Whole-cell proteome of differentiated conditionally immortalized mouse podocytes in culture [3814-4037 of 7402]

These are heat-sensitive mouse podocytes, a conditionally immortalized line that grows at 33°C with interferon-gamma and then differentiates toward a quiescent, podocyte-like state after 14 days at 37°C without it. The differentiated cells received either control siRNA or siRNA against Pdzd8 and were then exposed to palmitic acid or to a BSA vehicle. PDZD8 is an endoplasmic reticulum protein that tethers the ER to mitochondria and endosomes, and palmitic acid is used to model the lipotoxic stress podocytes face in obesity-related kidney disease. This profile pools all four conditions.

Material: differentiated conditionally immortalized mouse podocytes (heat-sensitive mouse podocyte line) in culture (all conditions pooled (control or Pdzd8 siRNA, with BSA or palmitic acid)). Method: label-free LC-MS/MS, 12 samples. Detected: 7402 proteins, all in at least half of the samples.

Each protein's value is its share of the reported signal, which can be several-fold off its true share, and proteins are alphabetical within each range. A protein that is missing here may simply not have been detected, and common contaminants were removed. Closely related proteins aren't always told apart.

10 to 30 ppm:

| symbol | protein id | protein |
| --- | --- | --- |
| Aarsd1 | Q3THG9 | Alanyl-tRNA editing protein Aarsd1 |
| Aatf | Q9JKX4 | Protein AATF |
| Abcb10 | Q9JI39 | ATP-binding cassette sub-family B member 10, mitochondrial |
| Abi2 | P62484 | Abl interactor 2 |
| Actr1b | Q8R5C5 | Beta-centractin |
| Adar | Q99MU3 | Double-stranded RNA-specific adenosine deaminase |
| Ahsa2 | Q8N9S3 | Activator of 90 kDa heat shock protein ATPase homolog 2 |
| Ak4 | Q9WUR9 | Adenylate kinase 4, mitochondrial |
| Als2cl | Q60I26 | ALS2 C-terminal-like protein |
| Alyref | O08583 | THO complex subunit 4 |
| Ankib1 | Q6ZPS6 | Ankyrin repeat and IBR domain-containing protein 1 |
| Antxr2 | Q6DFX2 | Anthrax toxin receptor 2 |
| Apoo | Q9DCZ4 | MICOS complex subunit Mic26 |
| Arhgap23 | Q69ZH9 | Rho GTPase-activating protein 23 |
| Arid2 | E9Q7E2 | AT-rich interactive domain-containing protein 2 |
| Armc6 | Q8BNU0 | Armadillo repeat-containing protein 6 |
| Armt1 | A6H630 | Damage-control phosphatase ARMT1 |
| Atl2 | Q6PA06 | Atlastin-2 |
| Atxn1l | P0C7T6 | Ataxin-1-like |
| Atxn3 | Q9CVD2 | Ataxin-3 |
| Aven | Q9D9K3 | Cell death regulator Aven |
| Bag1 | Q60739 | BAG family molecular chaperone regulator 1 |
| Baiap2l1 | Q9DBJ3 | BAR/IMD domain-containing adapter protein 2-like 1 |
| Bcas3 | Q8CCN5 | BCAS3 microtubule associated cell migration factor |
| Btd | Q8CIF4 | Biotinidase |
| Calcoco1 | Q8CGU1 | Calcium-binding and coiled-coil domain-containing protein 1 |
| Cblb | Q3TTA7 | E3 ubiquitin-protein ligase CBL-B |
| Ccdc12 | Q8R344 | Coiled-coil domain-containing protein 12 |
| Cdc37l1 | Q9CZP7 | Hsp90 co-chaperone Cdc37-like 1 |
| Cebpz | P53569 | CCAAT/enhancer-binding protein zeta |
| Cetn3 | O35648 | Centrin-3 |
| Cggbp1 | Q8BHG9 | CGG triplet repeat-binding protein 1 |
| Cgn | P59242 | Cingulin |
| Ciao1 | Q99KN2 | Probable cytosolic iron-sulfur protein assembly protein CIAO1 |
| Clstn2 | Q9ER65 | Calsyntenin-2 |
| Cnksr3 | Q8BMA3 | Connector enhancer of kinase suppressor of ras 3 |
| Cnot2 | Q8C5L3 | CCR4-NOT transcription complex subunit 2 |
| Col4a3 | Q9QZS0 | Collagen alpha-3(IV) chain |
| Col6a1 | Q04857 | Collagen alpha-1(VI) chain |
| Commd8 | Q9CZG3 | COMM domain-containing protein 8 |
| Crlf3 | Q9Z2L7 | Cytokine receptor-like factor 3 |
| Crtc2 | Q3U182 | CREB-regulated transcription coactivator 2 |
| Csnk1g1 | Q8BTH8 | Casein kinase I isoform gamma-1 |
| Cwf19l1 | Q8CI33 | CWF19-like protein 1 |
| Dcun1d4 | Q8CCA0 | DCN1-like protein 4 |
| Ddi2 | A2ADY9 | Protein DDI1 homolog 2 |
| Dffa | O54786 | DNA fragmentation factor subunit alpha |
| Dgkq | Q6P5E8 | Diacylglycerol kinase theta |
| Dguok | Q9QX60 | Deoxyguanosine kinase, mitochondrial |
| Dhrs3 | O88876 | Short-chain dehydrogenase/reductase 3 |
| Dnajb2 | Q9QYI5 | DnaJ homolog subfamily B member 2 |
| Dnajc17 | Q91WT4 | DnaJ homolog subfamily C member 17 |
| Dyrk1a | Q61214 | Dual specificity tyrosine-phosphorylation-regulated kinase 1A |
| E2f4 | Q8R0K9 | Transcription factor E2F4 |
| Ecd | Q9CS74 | Protein ecdysoneless homolog |
| Eef1akmt1 | Q9CY45 | EEF1A lysine methyltransferase 1 |
| Eef1akmt2 | Q9D853 | EEF1A lysine methyltransferase 2 |
| Ehmt2 | Q9Z148 | Histone-lysine N-methyltransferase EHMT2 |
| Eif1 | P48024 | Eukaryotic translation initiation factor 1 |
| Eif2ak4 | Q9QZ05 | eIF-2-alpha kinase GCN2 |
| Eloa | Q8CB77 | Elongin-A |
| Elp4 | Q9ER73 | Elongator complex protein 4 |
| Erich1 | E9PY43 | Glutamate rich 1 |
| Exosc2 | Q8VBV3 | Exosome complex component RRP4 |
| Exosc4 | Q921I9 | Exosome complex component RRP41 |
| Fahd2a | Q3TC72 | Oxaloacetate tautomerase Fahd2a, mitochondrial |
| Fam117b | Q3U3E2 | Protein FAM117B |
| Fam76a | Q922G2 | Protein FAM76A |
| Fam76b | Q80XP8 | Protein FAM76B |
| Fbn2 | Q61555 | Fibrillin-2 |
| Fbxo3 | Q9DC63 | F-box only protein 3 |
| Fcgrt | Q61559 | IgG receptor FcRn large subunit p51 |
| Fdxr | Q61578 | NADPH:adrenodoxin oxidoreductase, mitochondrial |
| Fgfr2 | P21803 | Fibroblast growth factor receptor 2 |
| Fndc3a | Q8BX90 | Fibronectin type-III domain-containing protein 3A |
| Fntb | Q8K2I1 | Protein farnesyltransferase subunit beta |
| Fosl2 | P47930 | Fos-related antigen 2 |
| Fyn | P39688 | Tyrosine-protein kinase Fyn |
| Gabpa | Q00422 | GA-binding protein alpha chain |
| Gadd45gip1 | Q9CR59 | Large ribosomal subunit protein mL64 |
| Galnt1 | O08912 | Polypeptide N-acetylgalactosaminyltransferase 1 |
| Gle1 | Q8R322 | mRNA export factor GLE1 |
| Gltp | Q9JL62 | Glycolipid transfer protein |
| Gnl3 | Q8CI11 | Guanine nucleotide-binding protein-like 3 |
| Golga7 | Q91W53 | Golgin subfamily A member 7 |
| Gpr137b | Q8BNQ3 | Integral membrane protein GPR137B |
| Gtpbp1 | O08582 | GTP-binding protein 1 |
| Gxylt2 | Q810K9 | Glucoside xylosyltransferase 2 |
| Heatr5a | Q5PRF0 | HEAT repeat-containing protein 5A |
| Helz | Q6DFV5 | Probable helicase with zinc finger domain |
| Herc1 | E9PZP8 | HECT and RLD domain containing E3 ubiquitin protein ligase family member 1 |
| Hmgn5 | Q9JL35 | High mobility group nucleosome-binding domain-containing protein 5 |
| Hps5 | P59438 | BLOC-2 complex member HPS5 |
| Hscb | Q8K3A0 | Iron-sulfur cluster co-chaperone protein HscB |
| Hsdl1 | Q8BTX9 | Inactive hydroxysteroid dehydrogenase-like protein 1 |
| Iglon5 | Q8HW98 | IgLON family member 5 |
| Igtp | Q9DCE9 | Immunity-related GTPase family M protein 3 |
| Ints5 | Q8CHT3 | Integrator complex subunit 5 |
| Isca2 | Q9DCB8 | Iron-sulfur cluster assembly 2 homolog, mitochondrial |
| Kank3 | Q9Z1P7 | KN motif and ankyrin repeat domain-containing protein 3 |
| Kctd5 | Q8VC57 | BTB/POZ domain-containing protein KCTD5 |
| Kdm5b | Q80Y84 | Lysine-specific demethylase 5B |
| Krit1 | Q6S5J6 | Krev interaction trapped protein 1 |
| Lmbrd1 | Q8K0B2 | Lysosomal cobalamin transport escort protein LMBD1 |
| Lpin1 | Q91ZP3 | Phosphatidate phosphatase LPIN1 |
| Lrp6 | O88572 | Low-density lipoprotein receptor-related protein 6 |
| Luc7l2 | Q7TNC4 | Putative RNA-binding protein Luc7-like 2 |
| Magt1 | Q9CQY5 | Dolichyl-diphosphooligosaccharide--protein glycosyltransferase subunit MAGT1 |
| Man1c1 | Q6NXK9 | alpha-1,2-Mannosidase |
| Map2k3 | O09110 | Dual specificity mitogen-activated protein kinase kinase 3 |
| Mbnl2 | Q8C181 | Muscleblind-like protein 2 |
| Mcmbp | Q8R3C0 | Mini-chromosome maintenance complex-binding protein |
| Mecr | Q9DCS3 | Enoyl-[acyl-carrier-protein] reductase, mitochondrial |
| Med4 | Q9CQA5 | Mediator of RNA polymerase II transcription subunit 4 |
| Mettl27 | Q8BGM4 | Methyltransferase like 27 |
| Mettl7a1 | Q8C6B0 | Methyltransferase like 7A1 |
| Mfsd8 | Q8BH31 | Major facilitator superfamily domain-containing protein 8 |
| Mgst3 | Q9CPU4 | Glutathione S-transferase 3, mitochondrial |
| Mindy1 | Q76LS9 | Ubiquitin carboxyl-terminal hydrolase MINDY-1 |
| Mipep | A6H611 | Mitochondrial intermediate peptidase |
| Mkln1 | O89050 | Muskelin |
| Mlf2 | Q99KX1 | Myeloid leukemia factor 2 |
| Mrpl24 | Q9CQ06 | Large ribosomal subunit protein uL24m |
| Mrpl44 | Q9CY73 | Large ribosomal subunit protein mL44 |
| Mrps23 | Q8VE22 | Small ribosomal subunit protein mS23 |
| Mrps28 | Q9CY16 | Small ribosomal subunit protein bS1m |
| Msln | Q61468 | Mesothelin |
| Msmo1 | Q9CRA4 | Methylsterol monooxygenase 1 |
| Mtif2 | Q91YJ5 | Translation initiation factor IF-2, mitochondrial |
| Mtres1 | Q9CQF4 | Mitochondrial transcription rescue factor 1 |
| Mtx1 | P47802 | Metaxin-1 |
| Mycbp2 | Q7TPH6 | E3 ubiquitin-protein ligase MYCBP2 |
| Myd88 | P22366 | Myeloid differentiation primary response protein MyD88 |
| Naa30 | Q8CES0 | N-alpha-acetyltransferase 30 |
| Naa38 | Q9D2U5 | N-alpha-acetyltransferase 38, NatC auxiliary subunit |
| Nat9 | Q3UG98 | Alpha/beta-tubulin-N-acetyltransferase 9 |
| Ndel1 | Q9ERR1 | Nuclear distribution protein nudE-like 1 |
| Ndn | P25233 | Necdin |
| Ndufa8 | Q9DCJ5 | NADH dehydrogenase [ubiquinone] 1 alpha subcomplex subunit 8 |
| Ndufaf7 | Q9CWG8 | Protein arginine methyltransferase NDUFAF7, mitochondrial |
| Neu3 | Q9JMH7 | Sialidase-3 |
| Nid1 | P10493 | Nidogen-1 |
| Nme3 | Q9WV85 | Nucleoside diphosphate kinase 3 |
| Nol11 | Q8BJW5 | Nucleolar protein 11 |
| Nudt2 | P56380 | Bis(5'-nucleosyl)-tetraphosphatase [asymmetrical] |
| Nvl | Q9DBY8 | Nuclear valosin-containing protein-like |
| Optn | Q8K3K8 | Optineurin |
| Pacs1 | Q8K212 | Phosphofurin acidic cluster sorting protein 1 |
| Pafah1b3 | Q61205 | Platelet-activating factor acetylhydrolase IB subunit alpha1 |
| Parp10 | Q8CIE4 | Protein mono-ADP-ribosyltransferase PARP10 |
| Pcf11 | G3X9Z4 | Pre-mRNA cleavage complex 2 protein Pcf11 |
| Phc2 | Q9QWH1 | Polyhomeotic-like protein 2 |
| Phf14 | Q9D4H9 | PHD finger protein 14 |
| Pick1 | Q62083 | PRKCA-binding protein |
| Pla2g6 | P97819 | 85/88 kDa calcium-independent phospholipase A2 |
| Plcb1 | Q9Z1B3 | 1-phosphatidylinositol 4,5-bisphosphate phosphodiesterase beta-1 |
| Plekhm1 | Q7TSI1 | Pleckstrin homology domain-containing family M member 1 |
| Plin2 | P43883 | Perilipin-2 |
| Polr2c | P97760 | DNA-directed RNA polymerase II subunit RPB3 |
| Polr2g | P62488 | DNA-directed RNA polymerase II subunit RPB7 |
| Ppp2r2d | Q925E7 | Serine/threonine-protein phosphatase 2A 55 kDa regulatory subunit B delta isoform |
| Pqbp1 | Q91VJ5 | Polyglutamine-binding protein 1 |
| Psmd10 | Q9Z2X2 | 26S proteasome non-ATPase regulatory subunit 10 |
| Ptpa | P58389 | Serine/threonine-protein phosphatase 2A activator |
| Ptpdc1 | Q6NZK8 | Protein tyrosine phosphatase domain-containing protein 1 |
| Q922M7 | Q922M7 | Ashwin |
| Rab33b | O35963 | Ras-related protein Rab-33B |
| Ralgapa2 | A3KGS3 | Ral GTPase-activating protein subunit alpha-2 |
| Rasa3 | Q60790 | Ras GTPase-activating protein 3 |
| Rbm33 | Q9CXK9 | RNA-binding protein 33 |
| Rbm39 | Q8VH51 | RNA-binding protein 39 |
| Rfc2 | Q9WUK4 | Replication factor C subunit 2 |
| Rgs12 | Q8CGE9 | Regulator of G-protein signaling 12 |
| Rnf181 | Q9CY62 | E3 ubiquitin-protein ligase RNF181 |
| Rps6kb2 | Q9Z1M4 | Ribosomal protein S6 kinase beta-2 |
| Rwdd4 | Q9CPR1 | RWD domain-containing protein 4 |
| Sap130 | Q8BIH0 | Histone deacetylase complex subunit SAP130 |
| Sav1 | Q8VEB2 | Protein salvador homolog 1 |
| Scaf8 | Q6DID3 | SR-related and CTD-associated factor 8 |
| Scai | Q8C8N2 | Protein SCAI |
| Scyl1 | Q9EQC5 | N-terminal kinase-like protein |
| Sde2 | Q8K1J5 | Splicing regulator SDE2 |
| Sesn3 | Q9CYP7 | Sestrin-3 |
| Sf3a2 | Q62203 | Splicing factor 3A subunit 2 |
| Sfswap | Q3USH5 | Splicing factor, suppressor of white-apricot homolog |
| Sh3bgrl2 | Q8BG73 | SH3 domain-binding glutamic acid-rich-like protein 2 |
| Slc2a9 | Q3T9X0 | Solute carrier family 2, facilitated glucose transporter member 9 |
| Smad4 | P97471 | Mothers against decapentaplegic homolog 4 |
| Smg7 | Q5RJH6 | Nonsense-mediated mRNA decay factor SMG7 |
| Smpd2 | O70572 | Sphingomyelin phosphodiesterase 2 |
| Smug1 | Q6P5C5 | Single-strand selective monofunctional uracil DNA glycosylase |
| Smyd5 | Q3TYX3 | Protein-lysine N-trimethyltransferase SMYD5 |
| Snrpb | P27048 | Small nuclear ribonucleoprotein-associated protein B |
| Snx33 | Q4VAA7 | Sorting nexin-33 |
| Sppl2a | Q9JJF9 | Signal peptide peptidase-like 2A |
| Stag1 | Q9D3E6 | Cohesin subunit SA-1 |
| Stat2 | Q9WVL2 | Signal transducer and activator of transcription 2 |
| Synj2bp | Q9D6K5 | Synaptojanin-2-binding protein |
| Tdrkh | Q80VL1 | Tudor and KH domain-containing protein |
| Tgfb2 | P27090 | Transforming growth factor beta-2 proprotein |
| Tgfbrap1 | Q3UR70 | Transforming growth factor-beta receptor-associated protein 1 |
| Thbs4 | Q9Z1T2 | Thrombospondin-4 |
| Tmem168 | Q91VX9 | Transmembrane protein 168 |
| Tmem175 | Q9CXY1 | Endosomal/lysosomal proton channel TMEM175 |
| Tmem237 | Q3V0J1 | Transmembrane protein 237 |
| Tnfrsf23 | Q9ER63 | Tumor necrosis factor receptor superfamily member 23 |
| Tp53 | P02340 | Cellular tumor antigen p53 |
| Trappc3 | O55013 | Trafficking protein particle complex subunit 3 |
| Trappc4 | Q9ES56 | Trafficking protein particle complex subunit 4 |
| Tsc22d2 | E9Q7M2 | TSC22 domain family protein 2 |
| Ttc5 | Q99LG4 | Tetratricopeptide repeat protein 5 |
| Tubg1 | P83887 | Tubulin gamma-1 chain |
| Tyk2 | Q9R117 | Non-receptor tyrosine-protein kinase TYK2 |
| Uhrf1bp1 | B2KF50 | UHRF1 (ICBP90) binding protein 1 |
| Vrk2 | Q8BN21 | Serine/threonine-protein kinase VRK2 |
| Vsig10 | D3YX43 | V-set and immunoglobulin domain-containing protein 10 |
| Wdr75 | Q3U821 | WD repeat-containing protein 75 |
| Wipi1 | Q8R3E3 | WD repeat domain phosphoinositide-interacting protein 1 |
| Wiz | O88286 | Protein Wiz |
| Wnt9a | Q8R5M2 | Protein Wnt-9a |
| Xrcc1 | Q60596 | DNA repair protein XRCC1 |
| Yipf5 | Q9EQQ2 | Protein YIPF5 |
| Ythdc2 | B2RR83 | 3'-5' RNA helicase YTHDC2 |
| Znf428 | Q8C1M2 | Zinc finger protein 428 |